Title: Proteome of petal microsomes from white-flowered Tagetes erecta (rows 1–357 of 2504)

Petals of a white-flowered African marigold (Tagetes erecta) were fractionated to obtain microsomes, the pellet of membranes and membrane-bound particles that includes the endoplasmic reticulum, where many flavonoid-modifying cytochrome P450 enzymes reside. This fraction served as the starting material for capturing flavonol-binding proteins. Peptides were identified by matching to sunflower protein sequences.

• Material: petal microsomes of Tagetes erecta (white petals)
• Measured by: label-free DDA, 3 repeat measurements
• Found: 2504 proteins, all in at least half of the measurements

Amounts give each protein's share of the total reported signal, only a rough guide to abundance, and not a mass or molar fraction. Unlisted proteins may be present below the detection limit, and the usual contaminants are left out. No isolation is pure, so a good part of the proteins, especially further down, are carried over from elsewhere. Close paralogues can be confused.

1. V-type proton ATPase catalytic subunit A-like (LOC110886363) | 27000 ppm
2. ATP synthase subunit beta, mitochondrial-like (LOC110904862) | 20000 ppm
3. ATPase subunit 1 (mitochondrion) (atp1) | 18000 ppm
4. V-type proton ATPase subunit B 2-like (LOC110889510) | 14000 ppm
5. Ribulose bisphosphate carboxylase large chain (rbcL) | 9900 ppm
6. 40S ribosomal protein S9-2 (LOC110895793) | 9000 ppm
7. 60S ribosomal protein L12 (LOC110868386) | 8800 ppm
8. elongation factor 1-alpha (LOC110868526) | 8300 ppm
9. 40S ribosomal protein S4-like isoform X3 (LOC110878616) | 8300 ppm
10. elongation factor 2 (LOC110890116) | 8000 ppm
11. chlorophyll a-b binding protein of LHCII type 1-like (LOC110911705) | 8000 ppm
12. chlorophyll a-b binding protein 36, chloroplastic (LOC110929588) | 7800 ppm
13. 60S ribosomal protein L10a-1 (LOC110868563) | 7600 ppm
14. endoplasmin homolog isoform X3 (LOC110897322) | 7100 ppm
15. 60S ribosomal protein L11-like (LOC110912325) | 7000 ppm
16. V-type proton ATPase subunit E-like (LOC110930358) | 6800 ppm
17. 60S acidic ribosomal protein P0-like (LOC110925898) | 6500 ppm
18. 40S ribosomal protein S15a-like (LOC110936430) | 6400 ppm
19. actin-7 (LOC110903735) | 6300 ppm
20. 60S ribosomal protein L23a (LOC110872548) | 6100 ppm
21. ADP,ATP carrier protein 1, mitochondrial-like (LOC110885766) | 6000 ppm
22. peptidyl-prolyl cis-trans isomerase (LOC110920661) | 5600 ppm
23. 60S ribosomal protein L18-3-like (LOC110937072) | 5500 ppm
24. ATP synthase subunit alpha, chloroplastic (atpA) | 5300 ppm
25. ADP-ribosylation factor 2 isoform X1 (LOC110926134) | 5300 ppm
26. 60S ribosomal protein L8 (LOC110898916) | 5000 ppm
27. heat shock cognate 70 kDa protein 2-like (LOC110936435) | 4900 ppm
28. uncharacterized protein LOC110884624 (LOC110871812) | 4800 ppm
29. histone H4-like, partial (LOC110925023) | 4700 ppm
30. ABC transporter B family member 19-like (LOC110904019) | 4700 ppm
31. CSC1-like protein ERD4 (LOC110911789) | 4700 ppm
32. tubulin beta-2 chain-like (LOC110865507) | 4500 ppm
33. malate dehydrogenase (LOC110930874) | 4300 ppm
34. 2-methyl-6-phytyl-1,4-hydroquinone methyltransferase, chloroplastic-like (LOC110865372) | 4300 ppm
35. UDP-glucose:glycoprotein glucosyltransferase isoform X1 (LOC110877869) | 4000 ppm
36. triose phosphate/phosphate translocator, chloroplastic-like isoform X1 (LOC110890712) | 3800 ppm
37. probable inactive receptor kinase At2g26730 (LOC110886796) | 3700 ppm
38. chlorophyll a-b binding protein CP26, chloroplastic-like (LOC110889542) | 3700 ppm
39. 40S ribosomal protein SA-like (LOC110886437) | 3500 ppm
40. V-type proton ATPase subunit C (LOC110914964) | 3500 ppm
41. 40S ribosomal protein S2-2-like isoform X2 (LOC110922407) | 3400 ppm
42. V-type proton ATPase subunit H (LOC110898424) | 3400 ppm
43. uncharacterized protein LOC110904336 (LOC110904336) | 3400 ppm
44. light-induced protein, chloroplastic-like (LOC110920586) | 3400 ppm
45. mitochondrial dicarboxylate/tricarboxylate transporter DTC (LOC110898776) | 3200 ppm
46. long chain acyl-CoA synthetase 1-like (LOC110910053) | 3200 ppm
47. 60S ribosomal protein L15 (LOC110869181) | 3200 ppm
48. 60S ribosomal protein L14-2-like (LOC110885805) | 3200 ppm
49. 60S ribosomal protein L5-like (LOC110884024) | 3200 ppm
50. 60S ribosomal protein L27 (LOC110912597) | 3100 ppm
51. protein TIC110, chloroplastic (LOC110873201) | 3100 ppm
52. aquaporin PIP2-7 (LOC110925968) | 3000 ppm
53. serine hydroxymethyltransferase 4 (LOC110908608) | 3000 ppm
54. 60S ribosomal protein L10-like (LOC110897679) | 2900 ppm
55. 60S ribosomal protein L3-1-like (LOC110883846) | 2900 ppm
56. ATP synthase subunit gamma, mitochondrial (LOC110895303) | 2900 ppm
57. V-type proton ATPase subunit d2-like (LOC110926369) | 2900 ppm
58. dihydrolipoyllysine-residue acetyltransferase component 5 of pyruvate dehydrogenase complex, chloroplastic (LOC110936465) | 2800 ppm
59. beta-glucosidase 24-like (LOC110900370) | 2700 ppm
60. isoleucine--tRNA ligase, cytoplasmic (LOC110886307) | 2700 ppm
61. 40S ribosomal protein S18 (LOC110884105) | 2600 ppm
62. 15-cis-phytoene desaturase, chloroplastic/chromoplastic (LOC110913080) | 2600 ppm
63. BAG family molecular chaperone regulator 7 (LOC110905039) | 2600 ppm
64. annexin D2-like (LOC110941086) | 2600 ppm
65. luminal-binding protein (LOC110926376) | 2600 ppm
66. fructose-bisphosphate aldolase 6, cytosolic (LOC110882734) | 2500 ppm
67. protein disulfide isomerase-like 1-4 (LOC110868914) | 2500 ppm
68. peroxisomal (S)-2-hydroxy-acid oxidase GLO1-like (LOC110878548) | 2400 ppm
69. 60S ribosomal protein L21-1 (LOC110877062) | 2400 ppm
70. 40S ribosomal protein S17-like (LOC110898242) | 2300 ppm
71. lysine--tRNA ligase-like isoform X1 (LOC110877480) | 2300 ppm
72. hydroxyacylglutathione hydrolase cytoplasmic (LOC110904999) | 2300 ppm
73. 60S ribosomal protein L22-2-like (LOC110884264) | 2200 ppm
74. NADH dehydrogenase [ubiquinone] 1 alpha subcomplex subunit 9, mitochondrial (LOC110871451) | 2200 ppm
75. calmodulin-7 (XP_021988294.1) | 2200 ppm
76. dolichyl-diphosphooligosaccharide--protein glycosyltransferase 48 kDa subunit (LOC110912279) | 2200 ppm
77. probable protein disulfide-isomerase A6 (LOC110885456) | 2100 ppm
78. pyrophosphate-energized vacuolar membrane proton pump 1-like (LOC110886632) | 2100 ppm
79. uncharacterized protein LOC110928978 (LOC110928978) | 2100 ppm
80. aquaporin PIP2-2-like (LOC110904303) | 2100 ppm
81. ATP synthase subunit d, mitochondrial-like (LOC110891375) | 2000 ppm
82. luminal-binding protein 5 (LOC110930261) | 2000 ppm
83. histone H2B.3-like (LOC110867655) | 2000 ppm
84. 60S ribosomal protein L7a-2-like (LOC110940515) | 2000 ppm
85. probable ATP synthase 24 kDa subunit, mitochondrial isoform X1 (LOC110937142) | 2000 ppm
86. 60S ribosomal protein L30 (LOC110899861) | 2000 ppm
87. 60S ribosomal protein L35-2-like (LOC110913040) | 2000 ppm
88. protein disulfide isomerase-like 2-3 (LOC110908094) | 2000 ppm
89. 40S ribosomal protein S5-like (LOC110898147) | 2000 ppm
90. ruBisCO large subunit-binding protein subunit alpha-like (LOC110875354) | 2000 ppm
91. 40S ribosomal protein S14-3-like (LOC110864242) | 2000 ppm
92. glyceraldehyde-3-phosphate dehydrogenase, cytosolic-like (LOC110879883) | 2000 ppm
93. glyceraldehyde-3-phosphate dehydrogenase A, chloroplastic (LOC110920787) | 1900 ppm
94. ferredoxin--NADP reductase, leaf-type isozyme, chloroplastic-like (LOC110915457) | 1900 ppm
95. 3-oxoacyl-[acyl-carrier-protein] reductase 4-like (LOC110886898) | 1900 ppm
96. uncharacterized protein LOC110921418 (LOC110921418) | 1900 ppm
97. Photosystem II CP43 reaction center protein (psbC) | 1800 ppm
98. ABC transporter B family member 25-like (LOC110871990) | 1800 ppm
99. dihydrolipoyllysine-residue acetyltransferase component 4 of pyruvate dehydrogenase complex, chloroplastic-like (LOC110872100) | 1700 ppm
100. eukaryotic translation initiation factor 3 subunit B-like (LOC110890652) | 1700 ppm
101. 40S ribosomal protein S16-like (LOC110938239) | 1700 ppm
102. ribulose bisphosphate carboxylase small chain 4, chloroplastic-like (LOC110922518) | 1700 ppm
103. ERBB-3 BINDING PROTEIN 1 (LOC110865768) | 1700 ppm
104. geranylgeranyl diphosphate reductase, chloroplastic-like (LOC110873825) | 1600 ppm
105. cytochrome b5-like (LOC110872970) | 1600 ppm
106. ATP-dependent zinc metalloprotease FTSH 2, chloroplastic-like (LOC110926421) | 1600 ppm
107. alpha-xylosidase 1-like (LOC110872075) | 1600 ppm
108. aspartyl protease family protein 2-like (LOC110891469) | 1600 ppm
109. 40S ribosomal protein S15-4-like (LOC110930974) | 1600 ppm
110. 40S ribosomal protein S26-3-like (LOC110936063) | 1600 ppm
111. 40S ribosomal protein S19-1-like (LOC110921178) | 1500 ppm
112. fructose-bisphosphate aldolase 1, chloroplastic-like (LOC110909022) | 1500 ppm
113. malate dehydrogenase 1, mitochondrial (LOC110885871) | 1500 ppm
114. 60S ribosomal protein L6-like (LOC110874680) | 1500 ppm
115. glyceraldehyde-3-phosphate dehydrogenase, cytosolic-like (LOC110871569) | 1500 ppm
116. probable inactive receptor kinase At1g48480 isoform X1 (LOC110893815) | 1500 ppm
117. ruBisCO large subunit-binding protein subunit beta, chloroplastic-like (LOC110930991) | 1500 ppm
118. NADH dehydrogenase [ubiquinone] flavoprotein 1, mitochondrial-like isoform X1 (LOC110912212) | 1500 ppm
119. glutamate--tRNA ligase, cytoplasmic (LOC110929310) | 1500 ppm
120. Photosystem II D2 protein (psbD) | 1500 ppm
121. 26S proteasome non-ATPase regulatory subunit 11 homolog (LOC110868074) | 1500 ppm
122. 40S ribosomal protein S3-1-like (LOC110864922) | 1400 ppm
123. V-type proton ATPase subunit F (LOC110930638) | 1400 ppm
124. molybdate-anion transporter-like (LOC110936947) | 1400 ppm
125. long chain acyl-CoA synthetase 2 (LOC110886089) | 1400 ppm
126. 40S ribosomal protein S10-1-like (LOC110895826) | 1400 ppm
127. MLP-like protein 423 isoform X1 (LOC110921318) | 1400 ppm
128. monodehydroascorbate reductase (LOC110895508) | 1400 ppm
129. plasma membrane ATPase 1 isoform X1 (LOC110941955) | 1400 ppm
130. protein disulfide-isomerase-like (LOC110910585) | 1400 ppm
131. adenine nucleotide transporter BT1, chloroplastic/mitochondrial-like (LOC110877337) | 1400 ppm
132. osmotin-like protein (LOC110912734) | 1400 ppm
133. adenosylhomocysteinase 1-like (LOC110877325) | 1300 ppm
134. aspartic proteinase A1-like isoform X4 (LOC110903666) | 1300 ppm
135. ADP,ATP carrier protein 1, mitochondrial-like (LOC110925498) | 1300 ppm
136. 60S ribosomal protein L24 isoform X1 (LOC110912942) | 1300 ppm
137. reticulon-like protein B1 (LOC110926208) | 1300 ppm
138. probable methyltransferase PMT2 (LOC110894351) | 1300 ppm
139. probable glycerol-3-phosphate acyltransferase 8 (LOC110900391) | 1300 ppm
140. 60S ribosomal protein L4 (LOC110941187) | 1300 ppm
141. aspartate--tRNA ligase 2, cytoplasmic-like (LOC110890719) | 1300 ppm
142. protein argonaute 1-like (LOC110926329) | 1300 ppm
143. Photosystem I P700 chlorophyll a apoprotein A1 (psaA) | 1300 ppm
144. gamma carbonic anhydrase 1, mitochondrial-like (LOC110879551) | 1300 ppm
145. proteasome subunit alpha type-5 (LOC110880306) | 1300 ppm
146. 40S ribosomal protein S23 (LOC110868369) | 1300 ppm
147. flavonoid 3'-monooxygenase-like isoform X1 (LOC110873618) | 1300 ppm
148. dolichyl-diphosphooligosaccharide--protein glycosyltransferase subunit STT3B (LOC110865960) | 1200 ppm
149. uncharacterized protein LOC110935814 isoform X1 (LOC110935814) | 1200 ppm
150. Photosystem I P700 chlorophyll a apoprotein A2 (psaB) | 1200 ppm
151. glutamine synthetase-like (LOC110868051) | 1200 ppm
152. ubiquitin-40S ribosomal protein S27a-like (LOC110895050) | 1200 ppm
153. annexin D5-like (LOC110872847) | 1200 ppm
154. 3-ketoacyl-CoA synthase 10-like (LOC110878854) | 1200 ppm
155. heat shock protein 83 (LOC110905128) | 1200 ppm
156. acetyl-CoA acetyltransferase, cytosolic 1-like (LOC110889708) | 1200 ppm
157. Photosystem II protein D1 (psbA) | 1200 ppm
158. transketolase, chloroplastic-like (LOC110915638) | 1200 ppm
159. protein TPLATE (LOC110904104) | 1200 ppm
160. 40S ribosomal protein S7-like (LOC110895454) | 1200 ppm
161. light-harvesting complex-like protein 3 isotype 1, chloroplastic (LOC110930745) | 1200 ppm
162. 60S ribosomal protein L14-2-like (LOC110936948) | 1200 ppm
163. uncharacterized protein At1g32220, chloroplastic isoform X1 (LOC110930225) | 1200 ppm
164. uncharacterized protein LOC110910458 (LOC110910458) | 1200 ppm
165. peroxisomal acyl-coenzyme A oxidase 1-like (LOC110916007) | 1200 ppm
166. cytochrome c1-2, heme protein, mitochondrial (LOC110878411) | 1200 ppm
167. Cytochrome f (petA) | 1200 ppm
168. NADH--cytochrome b5 reductase 1-like (LOC110938009) | 1200 ppm
169. 60S ribosomal protein L7-2-like (LOC110929651) | 1200 ppm
170. uncharacterized protein LOC110872264 (LOC110872264) | 1200 ppm
171. clathrin heavy chain 1-like (LOC110872682) | 1100 ppm
172. 60S ribosomal protein L35a-1-like (LOC110872713) | 1100 ppm
173. calreticulin-like (LOC110929296) | 1100 ppm
174. chlorophyll a-b binding protein CP29.1, chloroplastic-like (LOC110909904) | 1100 ppm
175. UDP-glucuronic acid decarboxylase 2-like (LOC110895980) | 1100 ppm
176. photosystem I reaction center subunit III, chloroplastic (LOC110926335) | 1100 ppm
177. serine hydroxymethyltransferase 1, mitochondrial isoform X1 (LOC110889370) | 1100 ppm
178. clathrin heavy chain 1 (LOC110878075) | 1100 ppm
179. allene oxide synthase-like (LOC110936214) | 1100 ppm
180. ATPase subunit 4 (mitochondrion) (atp4) | 1100 ppm
181. proton pump-interactor 1-like (LOC110897477) | 1100 ppm
182. eukaryotic translation initiation factor 5A-like (LOC110874990) | 1100 ppm
183. hypersensitive-induced response protein-like protein 1 (LOC110939414) | 1100 ppm
184. uncharacterized protein LOC110930200 (LOC110930200) | 1100 ppm
185. proteasome subunit alpha type-6 (LOC110935472) | 1100 ppm
186. aquaporin PIP1-3-like (LOC110923014) | 1100 ppm
187. 60S ribosomal protein L23 (XP_021975944.1) | 1100 ppm
188. tubulin alpha chain isoform X1 (LOC110889323) | 1100 ppm
189. ATP synthase gamma chain, chloroplastic-like (LOC110939630) | 1100 ppm
190. zeta-carotene desaturase, chloroplastic/chromoplastic (XP_022010060.1) | 1100 ppm
191. pyrophosphate-energized vacuolar membrane proton pump 1-like (LOC110935741) | 1100 ppm
192. 60S ribosomal protein L34 (LOC110871827) | 1100 ppm
193. uncharacterized protein LOC110885465 (psbB) | 1000 ppm
194. aspartate aminotransferase, chloroplastic-like (LOC110923256) | 1000 ppm
195. reticulon-like protein B2 (LOC110903938) | 1000 ppm
196. hypersensitive-induced response protein 1-like (LOC110879234) | 1000 ppm
197. dolichyl-diphosphooligosaccharide--protein glycosyltransferase subunit 2 (LOC110936724) | 1000 ppm
198. dnaJ protein ERDJ2A (LOC110868924) | 1000 ppm
199. remorin-like (LOC110878207) | 1000 ppm
200. mitochondrial outer membrane protein porin of 34 kDa-like (LOC110893939) | 1000 ppm
201. uncharacterized protein LOC110923757 (LOC110923757) | 1000 ppm
202. 40S ribosomal protein S3a-like (LOC110865659) | 1000 ppm
203. guanosine nucleotide diphosphate dissociation inhibitor 1 (LOC110930558) | 1000 ppm
204. ERBB-3 BINDING PROTEIN 1 (LOC110896005) | 1000 ppm
205. 40S ribosomal protein S25 (LOC110868243) | 1000 ppm
206. myosin-2 heavy chain-like (LOC110921731) | 990 ppm
207. 60S ribosomal protein L7a-2 (LOC110936384) | 990 ppm
208. dihydrolipoyllysine-residue succinyltransferase component of 2-oxoglutarate dehydrogenase complex 2, mitochondrial-like isoform X1 (LOC110917848) | 990 ppm
209. plasma membrane ATPase 4-like (LOC110894008) | 980 ppm
210. S-adenosylmethionine synthase 3-like (LOC110881749) | 980 ppm
211. proline--tRNA ligase, cytoplasmic (LOC110911738) | 970 ppm
212. mitochondrial-processing peptidase subunit alpha-like (LOC110893767) | 960 ppm
213. aldehyde dehydrogenase family 2 member B4, mitochondrial-like (LOC110916468) | 960 ppm
214. dihydrolipoyl dehydrogenase 2, chloroplastic isoform X1 (LOC110941156) | 950 ppm
215. hydroxymethylglutaryl-CoA synthase-like isoform X2 (LOC110864356) | 950 ppm
216. 60S ribosomal protein L26-1-like (LOC110928777) | 950 ppm
217. 40S ribosomal protein S11-2 (LOC110885329) | 940 ppm
218. BAHD acyltransferase DCR (LOC110905106) | 940 ppm
219. prohibitin-3, mitochondrial (LOC110911243) | 940 ppm
220. GTP-binding nuclear protein Ran-3-like (LOC110884593) | 940 ppm
221. phosphoglycerate kinase 3, cytosolic-like (LOC110899036) | 930 ppm
222. uncharacterized protein LOC110893905 (LOC110893905) | 930 ppm
223. pto-interacting protein 1 (LOC110941169) | 920 ppm
224. probable mitochondrial-processing peptidase subunit beta, mitochondrial (LOC110894376) | 920 ppm
225. V-type proton ATPase subunit a3 (LOC110929167) | 920 ppm
226. outer envelope pore protein 21A, chloroplastic-like (LOC110940856) | 910 ppm
227. ras-related protein RABE1a-like isoform X1 (LOC110867746) | 910 ppm
228. 5-methyltetrahydropteroyltriglutamate--homocysteine methyltransferase-like isoform X2 (LOC110898236) | 910 ppm
229. glutamate--glyoxylate aminotransferase 2 (LOC110871636) | 900 ppm
230. monosaccharide-sensing protein 2 (LOC110918677) | 900 ppm
231. very-long-chain enoyl-CoA reductase-like (LOC110904732) | 890 ppm
232. carotenoid 9,10(9',10')-cleavage dioxygenase 1-like (LOC110923172) | 890 ppm
233. exocyst complex component SEC10b (LOC110937589) | 890 ppm
234. probable pyridoxal 5'-phosphate synthase subunit PDX1 (LOC110865490) | 880 ppm
235. ER membrane protein complex subunit 10 (LOC110935950) | 880 ppm
236. ras-related protein RABA5b-like (LOC110935512) | 880 ppm
237. probable aquaporin PIP2-5 (LOC110868884) | 870 ppm
238. patellin-3-like (LOC110898500) | 870 ppm
239. plasma membrane ATPase 1-like isoform X1 (LOC110873767) | 870 ppm
240. 60S ribosomal protein L36-2-like (LOC110916515) | 870 ppm
241. probable glycerol-3-phosphate acyltransferase 8 (LOC110864776) | 860 ppm
242. dihydrolipoyllysine-residue acetyltransferase component 2 of pyruvate dehydrogenase complex, mitochondrial-like isoform X1 (LOC110886468) | 860 ppm
243. ATP-dependent Clp protease ATP-binding subunit ClpA homolog CD4B, chloroplastic-like (LOC110873716) | 850 ppm
244. ATP synthase subunit b, chloroplastic (atpF) | 850 ppm
245. hypersensitive-induced response protein 1-like (LOC110919418) | 850 ppm
246. ER membrane protein complex subunit 1 isoform X1 (LOC110872624) | 850 ppm
247. phospholipase D delta (LOC110878503) | 840 ppm
248. eukaryotic translation initiation factor 2 subunit alpha homolog (LOC110899864) | 830 ppm
249. citrate synthase, mitochondrial (LOC110873975) | 830 ppm
250. proteasome subunit alpha type-3-like (LOC110898851) | 820 ppm
251. NADH dehydrogenase subunit 9 (mitochondrion) (nad9) | 820 ppm
252. valine--tRNA ligase, mitochondrial 1-like (LOC110929323) | 820 ppm
253. nucleoside diphosphate kinase (LOC110873594) | 820 ppm
254. heat shock 70 kDa protein, mitochondrial (LOC110940196) | 820 ppm
255. xylose isomerase (LOC110940183) | 810 ppm
256. lycopene epsilon cyclase, chloroplastic (LOC110928451) | 810 ppm
257. 40S ribosomal protein S21-2 (LOC110865804) | 810 ppm
258. mitochondrial outer membrane protein porin of 34 kDa-like (LOC110903972) | 810 ppm
259. proteasome subunit alpha type-2-A (LOC110890155) | 810 ppm
260. 60S ribosomal protein L4-like (LOC110909352) | 810 ppm
261. 14-3-3 protein 10-like (LOC110920652) | 810 ppm
262. 60S ribosomal protein L32-1-like (LOC110873474) | 810 ppm
263. ABC transporter B family member 2-like (LOC110923346) | 800 ppm
264. uncharacterized TPR repeat-containing protein At2g32450-like (LOC110879578) | 800 ppm
265. 40S ribosomal protein S8-like (LOC110898962) | 800 ppm
266. fatty acid amide hydrolase-like (LOC110884798) | 800 ppm
267. phospholipase D alpha 1-like (LOC110935648) | 790 ppm
268. 2-oxoglutarate dehydrogenase, mitochondrial-like (LOC110886710) | 790 ppm
269. protein LUTEIN DEFICIENT 5, chloroplastic (LOC110923232) | 790 ppm
270. plastidic glucose transporter 4 (LOC110908770) | 790 ppm
271. uncharacterized protein LOC110870575 (LOC110870575) | 780 ppm
272. catalase (LOC110872274) | 780 ppm
273. glutamine synthetase, chloroplastic-like (LOC110894104) | 780 ppm
274. 3-ketoacyl-CoA thiolase 2, peroxisomal (LOC110927371) | 770 ppm
275. DUF21 domain-containing protein At4g14240-like isoform X1 (LOC110886301) | 760 ppm
276. succinate--CoA ligase (LOC110926245) | 760 ppm
277. naringenin,2-oxoglutarate 3-dioxygenase (LOC110915473) | 750 ppm
278. uncharacterized protein LOC110873580 (LOC110873580) | 750 ppm
279. protein KINESIN LIGHT CHAIN-RELATED 1-like isoform X1 (LOC110921766) | 750 ppm
280. sodium/pyruvate cotransporter BASS2, chloroplastic isoform X1 (LOC110877087) | 750 ppm
281. ABC transporter B family member 19 (LOC110879212) | 740 ppm
282. cytochrome b-c1 complex subunit 7-2-like isoform X1 (LOC110940644) | 740 ppm
283. transmembrane 9 superfamily member 11-like (LOC110928789) | 740 ppm
284. V-type proton ATPase subunit a2 (LOC110915321) | 730 ppm
285. tubulin beta chain-like (LOC110867693) | 730 ppm
286. chlorophyll a-b binding protein 6A, chloroplastic (LOC110872479) | 730 ppm
287. endoglucanase 2-like (LOC110941017) | 730 ppm
288. elongation factor Tu, mitochondrial-like (LOC110943384) | 730 ppm
289. ras-related protein Rab7 (LOC110883839) | 730 ppm
290. long chain acyl-CoA synthetase 4 (LOC110930246) | 730 ppm
291. proteasome subunit alpha type-1-B-like (LOC110915911) | 730 ppm
292. methionine--tRNA ligase, cytoplasmic isoform X1 (LOC110904973) | 730 ppm
293. mitochondrial-processing peptidase subunit alpha-like (LOC110886938) | 730 ppm
294. 60S ribosomal protein L9-2-like (LOC110884280) | 730 ppm
295. cyprosin-like (LOC110915583) | 720 ppm
296. heat shock cognate protein 80 (LOC110929983) | 720 ppm
297. glycine-rich RNA-binding protein-like isoform X1 (LOC110885981) | 710 ppm
298. transmembrane protein 184C-like (LOC110889822) | 710 ppm
299. uncharacterized protein LOC110930580 isoform X1 (LOC110930580) | 710 ppm
300. ATPase subunit 8 (mitochondrion) (atp8) | 710 ppm
301. photosynthetic NDH subunit of lumenal location 5, chloroplastic-like (LOC110939570) | 700 ppm
302. erlin-2-B-like (LOC110911436) | 700 ppm
303. protein argonaute 1-like (LOC110930533) | 700 ppm
304. tocopherol cyclase, chloroplastic isoform X1 (LOC110873807) | 690 ppm
305. Cytochrome b6 (petB) | 690 ppm
306. S-adenosylmethionine carrier 1, chloroplastic/mitochondrial-like (LOC110894808) | 690 ppm
307. probable mitochondrial-processing peptidase subunit beta, mitochondrial (LOC110871913) | 680 ppm
308. FK506-binding protein 2-like (LOC110873508) | 680 ppm
309. proteasome subunit alpha type-7-like (LOC110878479) | 680 ppm
310. elongation factor 1-delta-like (LOC110915257) | 680 ppm
311. 26S proteasome non-ATPase regulatory subunit 12 homolog A-like (LOC110884240) | 680 ppm
312. calreticulin-3 (LOC110869203) | 670 ppm
313. 60S ribosomal protein L5-like (LOC110868207) | 670 ppm
314. delta-1-pyrroline-5-carboxylate dehydrogenase 12A1, mitochondrial isoform X1 (LOC110919454) | 670 ppm
315. 40S ribosomal protein S6 (LOC110877968) | 670 ppm
316. superoxide dismutase (LOC110872653) | 670 ppm
317. UDP-glucuronic acid decarboxylase 1 (LOC110904397) | 670 ppm
318. dynamin-related protein 1A-like (LOC110891471) | 660 ppm
319. outer envelope pore protein 24, chloroplastic-like (LOC110916892) | 660 ppm
320. S-adenosylmethionine synthase 2 (LOC110904492) | 660 ppm
321. guanine nucleotide-binding protein subunit beta-like protein (LOC110885294) | 660 ppm
322. metal transporter Nramp3-like (LOC110889223) | 650 ppm
323. serine--tRNA ligase (LOC110935850) | 650 ppm
324. cytochrome P450 77A2-like (LOC110904624) | 650 ppm
325. proteasome subunit beta type-5-B-like (LOC110895126) | 650 ppm
326. trans-cinnamate 4-monooxygenase (LOC110873368) | 640 ppm
327. photosystem I reaction center subunit II, chloroplastic-like (LOC110920884) | 640 ppm
328. probable LRR receptor-like serine/threonine-protein kinase At1g53430 (LOC110885939) | 640 ppm
329. cytochrome b5-like (LOC110864933) | 640 ppm
330. uncharacterized protein LOC110908196 isoform X1 (LOC110908196) | 640 ppm
331. proteasome subunit beta type-1 (LOC110931099) | 640 ppm
332. pyruvate kinase isozyme A, chloroplastic-like (LOC110916418) | 640 ppm
333. catalase-like isoform X1 (LOC110872272) | 640 ppm
334. elongation factor 1-beta-like (LOC110898441) | 630 ppm
335. aspartic proteinase A1-like (LOC110917750) | 630 ppm
336. gamma carbonic anhydrase-like 2, mitochondrial (LOC110918531) | 630 ppm
337. allene oxide cyclase, chloroplastic-like (LOC110908787) | 630 ppm
338. probable glucan 1,3-alpha-glucosidase (LOC110895785) | 630 ppm
339. peptidyl-prolyl cis-trans isomerase CYP20-1-like (LOC110873279) | 630 ppm
340. protein RETICULATA-RELATED 4, chloroplastic-like (LOC110924635) | 630 ppm
341. transmembrane emp24 domain-containing protein p24beta3 (LOC110877745) | 620 ppm
342. probable methyltransferase PMT21 (LOC110930050) | 620 ppm
343. 60S ribosomal protein L28-2-like (LOC110894217) | 620 ppm
344. NADP-dependent D-sorbitol-6-phosphate dehydrogenase-like (LOC110921111) | 620 ppm
345. nascent polypeptide-associated complex subunit alpha-like protein 2 (LOC110936804) | 620 ppm
346. phosphoinositide phospholipase C 2-like (LOC110872681) | 620 ppm
347. protein TRIGALACTOSYLDIACYLGLYCEROL 2, chloroplastic-like (LOC110895743) | 620 ppm
348. photosystem I reaction center subunit XI, chloroplastic (LOC110894458) | 620 ppm
349. 3-ketoacyl-CoA synthase 6-like (LOC110895450) | 610 ppm
350. cullin-1 (LOC110899127) | 610 ppm
351. V-type proton ATPase subunit D-like (LOC110884786) | 610 ppm
352. probable NADH dehydrogenase [ubiquinone] 1 alpha subcomplex subunit 12 (LOC110895905) | 610 ppm
353. dihydrolipoyl dehydrogenase, mitochondrial-like (LOC110897535) | 610 ppm
354. citrate synthase, glyoxysomal-like (LOC110894739) | 600 ppm
355. Cytochrome b559 subunit alpha (psbE) | 600 ppm
356. uncharacterized protein LOC110884595 (LOC110884595) | 590 ppm
357. calcium-dependent protein kinase 9-like (LOC110873588) | 590 ppm

Subunits of the vacuolar proton ATPase and the mitochondrial ATP synthase lead the list. Many ribosomal proteins and elongation factors follow, along with an endoplasmic reticulum chaperone, as expected for a crude microsomal fraction that contains tonoplast, mitochondrial membranes and ribosome-studded endoplasmic reticulum. Rubisco and chlorophyll a-b binding proteins are also detected, so plastid material is part of the preparation. The three replicates are technical repeats of a single preparation.